# Effect of a 24-hour fast on wild-type mouse cerebral cortex metabolites

Wild-type mice aged 6-9 weeks either kept their food or had it removed for 24 hours, with water always available. Their cerebral cortex was then dissected, flash frozen and analysed by liquid chromatography-mass spectrometry. During fasting the liver makes ketone bodies, which the brain takes up as an alternative fuel to glucose.

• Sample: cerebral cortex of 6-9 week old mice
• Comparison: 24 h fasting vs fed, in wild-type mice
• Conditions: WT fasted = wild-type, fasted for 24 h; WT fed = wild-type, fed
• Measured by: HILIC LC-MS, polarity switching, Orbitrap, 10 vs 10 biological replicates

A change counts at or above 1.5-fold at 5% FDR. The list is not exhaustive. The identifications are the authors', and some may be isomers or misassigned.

Of 193 compounds compared, 3 were higher and 4 lower in “WT fasted” than in “WT fed”.

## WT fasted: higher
• 2-Hydroxybutyric acid; 6.8x
• 3-Hydroxybutyric acid; 4.6x
• 2-Aminobutyric acid; 3.4x

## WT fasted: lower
• Hydroxyphenyllactic acid; 1.8x
• Tyrosine; 1.8x
• Methionine; 1.7x
• NG-Monomethyl-L-arginine; 1.7x

The rise in 3-hydroxybutyrate reflects the ketosis that develops during fasting. 2-Hydroxybutyrate and 2-aminobutyrate also rise; both come from 2-oxobutanoate, an intermediate in threonine and methionine breakdown. The essential amino acid methionine falls, as does tyrosine, in line with lower dietary supply.